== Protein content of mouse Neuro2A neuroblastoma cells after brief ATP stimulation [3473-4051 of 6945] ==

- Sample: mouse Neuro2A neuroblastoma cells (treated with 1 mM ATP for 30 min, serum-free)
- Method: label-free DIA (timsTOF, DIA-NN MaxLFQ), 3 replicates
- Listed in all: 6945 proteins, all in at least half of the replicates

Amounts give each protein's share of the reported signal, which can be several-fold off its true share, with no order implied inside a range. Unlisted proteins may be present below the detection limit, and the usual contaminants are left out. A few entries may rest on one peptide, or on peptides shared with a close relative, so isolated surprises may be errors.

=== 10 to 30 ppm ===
Gene name	Accession
Abcb1b	P06795
Abcb8	Q9CXJ4
Abcc1	O35379
Abi2	P62484
Acadsb	Q9DBL1
Acap2	Q6ZQK5
Actr3b	Q641P0
Acyp2	P56375
Adam10	O35598
Adarb1	Q91ZS8
Adck1	Q9D0L4
Adh5	P28474
Aff4	Q9ESC8
Agfg2	Q80WC7
Aldh16a1	Q571I9
Alg12	Q8VDB2
Amdhd2	Q8JZV7
Ank2	Q8C8R3
Ano10	Q8BH79
Ano6	Q6P9J9
Ap1s2	Q9DB50
Araf	P04627
Arfgef2	A2A5R2
Arfip2	Q8K221
Arhgap26	Q6ZQ82
Arl15	Q8BGR6
Arl2bp	Q9D385
Arl6	O88848
Armc1	Q9D7A8
Arrb1	Q8BWG8
Arsb	P50429
Arvcf	P98203
Asap1	Q9QWY8
Aspscr1	Q8VBT9
Ate1	Q9Z2A5
Atf7ip	Q7TT18
Atg7	Q9D906
Atl1	Q8BH66
Atm	Q62388
Atp6ap1	Q9R1Q9
Atp6ap2	Q9CYN9
Auh	Q9JLZ3
Aurkaip1	Q9DCJ7
B4galt1	P15535
B4galt5	Q9JMK0
Bag5	Q8CI32
Baiap2	Q8BKX1
Baz2a	Q91YE5
Bbox1	Q924Y0
Bcl7b	Q921K9
Bclaf3	A2AG58
Bola2	Q8BGS2
Braf	P28028
Brca1	P48754
Brd7	O88665
Bst2	Q8R2Q8
C1qtnf6	Q6IR41
Cab39l	Q9DB16
Cactin	Q9CS00
Camk1	Q91YS8
Camk1d	Q8BW96
Camsap2	Q8C1B1
Capn1	O35350
Cbx8	Q9QXV1
Ccdc106	Q3ULM0
Ccdc12	Q8R344
Ccdc138	Q0VF22
Ccdc51	Q3URS9
Ccdc88a	Q5SNZ0
Ccdc9	Q8VC31
Ccdc93	Q7TQK5
Ccdc97	Q9DBT3
Ccna2	P51943
Ccnb2	P30276
Cdc27	A2A6Q5
Cdc45	Q9Z1X9
Cdkn1b	P46414
Celf3	Q8CIN6
Celf4	Q7TSY6
Cend1	Q9JKC6
Cenpc	P49452
Cenpu	Q8C4M7
Cep128	Q8BI22
Cep131	Q62036
Cep55	Q8BT07
Cers6	Q8C172
Cfap36	Q8C6E0
Chaf1a	Q9QWF0
Chd1	P40201
Chmp1a	Q921W0
Chmp1b2	Q9CQD4
Chmp6	P0C0A3
Chmp7	Q8R1T1
Chrna3	Q8R4G9
Chuk	Q60680
Ciao1	Q99KN2
Clasp2	Q8BRT1
Clcn3	P51791
Clcn5	Q9WVD4
Clcn6	O35454
Clip1	Q922J3
Clp1	Q99LI9
Clybl	Q8R4N0
Cnot11	Q9CWN7
Cnp	P16330
Cntfr	O88507
Cog2	Q921L5
Cog3	Q8CI04
Cog5	Q8C0L8
Commd4	Q9CQ02
Commd5	Q8R395
Commd9	Q8K2Q0
Coro2a	Q8C0P5
Cpeb4	Q7TN98
Cpped1	Q8BFS6
Creld1	Q91XD7
Crk	Q64010
Crlf3	Q9Z2L7
Crot	Q9DC50
Csnk1d	Q9DC28
Cst3	P21460
Ctdnep1	Q3TP92
Ctnna1	P26231
Cttnbp2nl	Q99LJ0
Cux1	Cux1
Cyb5r4	Q3TDX8
Cyfip2	Q5SQX6
Dars2	Q8BIP0
Dbr1	Q923B1
Dcaf5	Q80T85
Dcun1d1	Q9QZ73
Desi1	Q9CQT7
Dgkz	Q80UP3
Dhcr24	Q8VCH6
Dhrsx	Q8VBZ0
Dip2b	Q3UH60
Dipk1b	Q99ML4
Dis3l2	Q8CI75
Dnajb5	O89114
Dnajc1	Q61712
Dnajc17	Q91WT4
Dnajc19	Q9CQV7
Dnajc21	E9Q8D0
Dok1	P97465
Dpagt1	P42867
Dpp7	Q9ET22
Dpp8	Q80YA7
Drosha	Q5HZJ0
Dsn1	Q9CYC5
Dtd1	Q9DD18
Dtymk	P97930
Dus2	Q9D7B1
Eci2	Q9WUR2
Edem3	Q2HXL6
Eef1akmt4	P0DPE0
Efl1	Q8C0D5
Ehd4	Q9EQP2
Eif2ak2	Q03963
Eif4e2	Q8BMB3
Eipr1	Q8K0G5
Ell	O08856
Emc10	Q3TAS6
Emilin1	Q99K41
Eml3	Q8VC03
Enc1	O35709
Engase	Q8BX80
Enpp4	Q8BTJ4
Epb41	P48193
Epn2	Q8CHU3
Eps15	P42567
Erc1	Q99MI1
Ercc3	P49135
Espl1	P60330
Exd2	Q8VEG4
Exoc1	Q8R3S6
Exoc2	Q9D4H1
Exoc6b	A6H5Z3
Exoc7	O35250
Eya3	P97480
F8a1	Q00558
Faah	O08914
Faim	Q9WUD8
Fam120c	Q8C3F2
Fignl1	Q8BPY9
Fkbp9	Q9Z247
Fndc3a	Q8BX90
Fpgs	P48760
Fsd1l	Q8BYN5
Gak	Q99KY4
Gata4	Q08369
Gatad2b	Q8VHR5
Gatb	Q99JT1
Gca	Q8VC88
Gdap1	O88741
Gdpgp1	Q3TLS3
Gemin2	Q9CQQ4
Gemin8	Q8BHE1
Get1	Q8K0D7
Ggct	Q9D7X8
Ggcx	Q9QYC7
Ggps1	Q9WTN0
Ghdc	Q99J23
Gins1	Q9CZ15
Gipc1	Q9Z0G0
Gle1	Q8R322
Glrx2	Q923X4
Gmds	Q8K0C9
Gmppb	Q8BTZ7
Gna14	P30677
Gnpda2	Q9CRC9
Golim4	Q8BXA1
Golm1	Q91XA2
Gpatch1	Q9DBM1
Gpc1	Q9QZF2
Grn	P28798
Grpel2	O88396
Gsdme	Q9Z2D3
Gse1	Q3U3C9
Gtf2h2	Q9JIB4
Gtf3c2	Q8BL74
Gtf3c5	Q8R2T8
Gtse1	Q8R080
Gxylt1	Q3UHH8
Habp4	Q9JKS5
Haus1	Q8BHX1
Hcfc2	Q9D968
Heatr5b	Q8C547
Hebp2	Q9WU63
Hectd3	Q3U487
Hexim1	Q8R409
Hif1an	Q8BLR9
Hip1	Q8VD75
Hmmr	Q00547
Hook2	Q7TMK6
Hs1bp3	Q3TC93
Hs2st1	Q8R3H7
Hspa1l	P16627
Ibtk	Q6ZPR6
Icmt	Q9EQK7
Ifi205a	Q8CGE8
Il1rn	P25085
Inf2	Q0GNC1
Ing5	Q9D8Y8
Inpp5f	Q8CDA1
Inppl1	Q6P549
Ints14	Q8R3P6
Ints6	Q6PCM2
Ints7	Q7TQK1
Ipo13	Q8K0C1
Iqcb1	Q8BP00
Irf2	P23906
Itgb3	O54890
Itsn1	Q9Z0R4
Itsn2	Q9Z0R6
Ivns1abp	Q920Q8
Kctd10	Q922M3
Keap1	Q9Z2X8
Kiaa2013	Q91X21
Kif20a	P97329
Kif3a	P28741
Kif3b	Q61771
Kif5a	P33175
Kifbp	Q6ZPU9
Kpna6	O35345
Lactb	Q9EP89
Laptm4a	Q60961
Lclat1	Q3UN02
Ldah	Q8BVA5
Ldb1	P70662
Lemd2	Q6DVA0
Lgals8	Q9JL15
Lgalsl	Q8VED9
Lin9	Q8C735
Lonp2	Q9DBN5
Lrch3	Q8BVU0
Lrif1	Q8CDD9
Lrsam1	Q80ZI6
Lsm11	Q8BUV6
Lsm14b	Q8CGC4
Lsm3	P62311
Luzp1	Q8R4U7
Macf1	Macf1
Macroh2a2	Q8CCK0
Maff	O54791
Mafg	O54790
Malsu1	Q9CWV0
Manbal	Q9D8X0
Mapk9	Q9WTU6
Mau2	Q9D2X5
Mblac2	Q8BL86
Mboat7	Q8CHK3
Med13	Q5SWW4
Med18	Q9CZ82
Med20	Q9R0X0
Mettl15	Q9DCL4
Mettl2	Q8BMK1
Mfsd5	Q921Y4
Mical1	Q8VDP3
Micu1	Q8VCX5
Miga1	Q4QQM5
Mkln1	O89050
Mkrn2	Q9ERV1
Mlec	Q6ZQI3
Mmaa	Q8C7H1
Mogat2	Q80W94
Mphosph6	Q9D1Q1
Mpv17	P19258
Mre11	Q61216
Mrpl32	Q9DCI9
Mrpl33	Q9CQP0
Mrpl50	Q8VDT9
Mrpl57	Q9CQF8
Mrps18c	Q8R2L5
Msrb3	Q8BU85
Mtarc2	Q922Q1
Mtf2	Q02395
Mtfp1	Q9CRB8
Mtg1	Q8R2R6
Mthfsd	Q3URQ7
Mtif2	Q91YJ5
Mtif3	Q9CZD5
Mtmr6	Q8VE11
Ncapd3	Q6ZQK0
Ncaph2	Q8BSP2
Ncbp3	Q8BZR9
Ndc80	Q9D0F1
Ndrg2	Q9QYG0
Ndufa5	Q9CPP6
Ndufaf6	A2AIL4
Ndufb9	Q9CQJ8
Nelfa	Q8BG30
Nenf	Q9CQ45
Nepro	Q8R2U2
Nfat5	Q9WV30
Nfatc2ip	O09130
Ngfr	Q9Z0W1
Nipbl	Q6KCD5
Nme4	Q9WV84
Nol8	Q3UHX0
Nqo1	Q64669
Nqo2	Q9JI75
Nras	P08556
Nrbp1	Q99J45
Nrf1	Q9WU00
Nsd2	Q8BVE8
Nsl1	Q8K305
Nsmce1	Q9D720
Nsrp1	Q5NCR9
Nuf2	Q99P69
Numb	Q9QZS3
Oard1	Q8R5F3
Obsl1	D3YYU8
Opa3	Q505D7
Optn	Q8K3K8
Orc1	Q9Z1N2
Orc2	Q60862
Orc6	Q9WUJ8
Osbpl6	Q8BXR9
Osgep	Q8BWU5
Pafah2	Q8VDG7
Pank4	Q80YV4
Parg	O88622
Parvb	Q9ES46
Pcbd2	Q9CZL5
Pcca	Q91ZA3
Pdcd2	P46718
Pdcd4	Q61823
Pde6d	O55057
Pdpk1	Q9Z2A0
Pdss2	Q33DR3
Pdzd8	B9EJ80
Pex10	B1AUE5
Pex3	Q9QXY9
Pex6	Q99LC9
Pggt1b	Q8BUY9
Pgm2l1	Q8CAA7
Pgm3	Q9CYR6
Phf8	Q80TJ7
Pi4k2a	Q2TBE6
Pi4ka	E9Q3L2
Piezo1	E2JF22
Pinx1	Q9CZX5
Pip4p1	Q3TWL2
Pip5k1a	P70182
Plcl2	Q8K394
Plxna1	P70206
Pofut2	Q8VHI3
Pold3	Q9EQ28
Pole3	Q9JKP7
Polr1d	P97304
Pop7	Q9DCH2
Ppfibp1	Q8C8U0
Ppfibp2	O35711
Ppip5k2	Q6ZQB6
Ppm1l	Q8BHN0
Ppp2r2d	Q925E7
Ppp6r1	Q7TSI3
Ppt2	O35448
Prkcd	P28867
Prmt3	Q922H1
Prmt6	Q6NZB1
Prmt7	Q922X9
Prnp	P04925
Prpf38b	Q80SY5
Prune2	Q52KR3
Psmd10	Q9Z2X2
Psme3ip1	Q91WE2
Ptpn12	P35831
Purg	Q8R4E6
Pus3	Q9JI38
Qsox1	Q8BND5
Qtrt2	B8ZXI1
Rab11b	P46638
Rab12	P35283
Rab3a	P63011
Rab4b	Q91ZR1
Rabl3	Q9D4V7
Rabl6	Q5U3K5
Rad50	P70388
Rad51c	Q924H5
Raf1	Q99N57
Rbm45	Q8BHN5
Rbm46	P86049
Rbpms	Q9WVB0
Rcor1	Q8CFE3
Rftn1	Q6A0D4
Rhbdd2	Q8VEK2
Rhot2	Q8JZN7
Rmc1	Q8VC42
Rnf121	Q8R1Z9
Rnf14	Q9JI90
Rnf20	Q5DTM8
Rnf40	Q3U319
Rock1	P70335
Rpap1	Q80TE0
Rpl22l1	Q9D7S7
Rpp25	Q91WE3
Rpp25l	Q99JH1
Rprd2	Q6NXI6
Rps27a	P62983
Rragd	Q7TT45
Rtf1	A2AQ19
Rtf2	Q99K95
Rufy1	Q8BIJ7
Rufy2	Q8R4C2
Sap130	Q8BIH0
Sarm1	Q6PDS3
Sbf1	Q6ZPE2
Sbno1	Q689Z5
Scaf4	Q7TSH6
Scarb1	Q61009
Sdcbp	O08992
Senp1	P59110
Senp7	Q8BUH8
Septin10	Q8C650
Serhl	Q9EPB5
Setd6	Q9CWY3
Sfr1	Q8BP27
Sgtb	Q8VD33
Sh2d3c	Q9QZS8
Shc1	P98083
Shoc2	O88520
Shprh	Q7TPQ3
Shtn1	Q8K2Q9
Sipa1l2	Q80TE4
Sirt2	Q8VDQ8
Sirt5	Q8K2C6
Slc10a4	Q3UEZ8
Slc12a2	P55012
Slc19a1	P41438
Slc25a16	Q8C0K5
Slc25a39	Q9D8K8
Slc30a9	Q5IRJ6
Slc33a1	Q99J27
Slc38a7	Q8BWH0
Slc39a10	Q6P5F6
Slc6a9	P28571
Slc7a6	Q8BGK6
Slk	O54988
Smad2	Q62432
Smarcd2	Q99JR8
Smc5	Q8CG46
Smc6	Q924W5
Smim4	Smim4
Sms	P97355
Snip1	Q8BIZ6
Snx15	Q91WE1
Snx27	Q3UHD6
Snx5	Q9D8U8
Spast	Q9QYY8
Spdl1	Q923A2
Srbd1	Q497V5
Srek1	Q8BZX4
Srp19	Q9D7A6
Stbd1	Q8C7E7
Stk3	Q9JI10
Stx8	O88983
Supt7l	Q9CZV5
Suv39h1	O54864
Syf2	Q9D198
Tab1	Q8CF89
Taf5	Q8C092
Taok1	Q5F2E8
Tbc1d1	Q60949
Tbc1d4	Q8BYJ6
Tbce	Q8CIV8
Tbl1xr1	Q8BHJ5
Telo2	Q9DC40
Tesc	Q9JKL5
Tex2	Q6ZPJ0
Tfb2m	Q3TL26
Tfcp2	Q9ERA0
Tgoln1	Q62313
Tia1	P52912
Tigar	Q8BZA9
Tkfc	Q8VC30
Tle3	Q08122
Tlk1	Q8C0V0
Tm2d3	Q8BJ83
Tm9sf1	Q9DBU0
Tma16	Q9CR02
Tmem126b	Q9D1R1
Tmem164	Q6PHN7
Tmem19	Q91W52
Tmem208	Q9CR96
Tmem259	Q8CIV2
Tmem39b	Q810L4
Tmem41b	Q8K1A5
Tmod2	Q9JKK7
Tom1	O88746
Tom1l1	Q923U0
Tp53bp2	Q8CG79
Trim3	Q9R1R2
Trip4	Q9QXN3
Trmt10a	Q8C1Z8
Trp53i11	Q4QQM4
Trps1	Q925H1
Tsc22d4	Q9EQN3
Tspan3	Q9QY33
Tspan7	Q62283
Ttyh3	Q6P5F7
Tuba4a	P68368
Tubgcp4	Q9D4F8
Tut4	B2RX14
Tvp23b	Q9D8T4
Tyw1	Q8BJM7
Ube2a	Q9Z255
Ube2d3	P61079
Ube2r2	Q6ZWZ2
Ube2t	Q9CQ37
Ube4a	E9Q735
Uhrf2	Q7TMI3
Uimc1	Q5U5Q9
Uros	P51163
Usp34	Q6ZQ93
Usp48	Q3V0C5
Uxs1	Q91XL3
Vamp4	O70480
Vhl	P40338
Virma	A2AIV2
Vps13a	Q5H8C4
Vps28	Q9D1C8
Wdfy1	E9Q4P1
Wdr55	Q9CX97
Wfs1	P56695
Wipi2	Q80W47
Xkr7	Q5GH64
Zc3h8	Q9JJ48
Zc3hav1l	Q8BFR1
Zcchc10	Q9CX48
Zcchc4	Q8BKW4
Zdbf2	Q5SS00
Zdhhc6	Q9CPV7
Znf280c	Q6P3Y5
Znf330	Q922H9
Znf346	Q9R0B7
Znf592	Q8BHZ4
Zswim8	Q3UHH1
Zwilch	Q8R060